APA2 (Diadenosine 5',5'''-P1,P4-tetraphosphate phosphorylase 2) in Saccharomyces cerevisiae [P22108]

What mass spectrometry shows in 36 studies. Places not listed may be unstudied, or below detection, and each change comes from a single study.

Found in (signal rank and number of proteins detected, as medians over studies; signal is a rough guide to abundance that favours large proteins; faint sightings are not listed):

• colonies: #1200 of 2500 (1 study)
• cultured cells: #2000 of 3900 (33 studies, middle half 1600 to 2400)

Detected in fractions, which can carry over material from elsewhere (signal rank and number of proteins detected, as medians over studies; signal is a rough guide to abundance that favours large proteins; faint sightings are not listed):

• cultured cells, cytosol: #730 of 2600 (1 study)

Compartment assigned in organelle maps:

• cytosol: yeast cells

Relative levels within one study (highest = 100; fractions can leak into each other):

• fractions of cultured cells: 1,000 g pellet 100, cytosol 96, 3,000 g pellet 16, 6,000 g pellet 10

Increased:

• tunicamycin (4 h) vs untreated — wild-type Saccharomyces cerevisiae cells grown in SCD medium — 2.9-fold (n=4)
• rpn4 deletion vs wild type, both untreated — wild-type Saccharomyces cerevisiae cells grown in SCD medium — 2-fold (n=4)
• desiccated and rehydrated soluble fraction vs total lysate — clarified lysate of Saccharomyces cerevisiae BY4742 cells from log-phase culture — 2-fold (n=3)
• ethanol vs glucose as carbon source, wild type — Saccharomyces cerevisiae cells — 1.9-fold (n=4)

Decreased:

• PAN3 deletion vs wild type — Saccharomyces cerevisiae cells — 1.6-fold (n=4)
• atg13 deletion vs wild type, both under nitrogen starvation — Saccharomyces cerevisiae W303-derived yeast cells — 1.6-fold (n=3)